RHTO_00389 Uncharacterized protein in Rhodotorula toruloides

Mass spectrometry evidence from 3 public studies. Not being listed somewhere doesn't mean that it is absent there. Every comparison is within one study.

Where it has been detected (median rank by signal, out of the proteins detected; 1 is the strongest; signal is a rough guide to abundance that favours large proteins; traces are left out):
• cultured cells: rank 1300 of 2800 (3 studies, 960 to 1500)

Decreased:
• Rhodotorula toruloides cells grown on xylose in batch bioreactors | 120 h stationary phase vs 48 h exponential phase | 2.1x (n=3)
• Rhodotorula toruloides cells grown on xylose in batch bioreactors | 168 h late stationary phase vs 48 h exponential phase | 1.6x (n=3)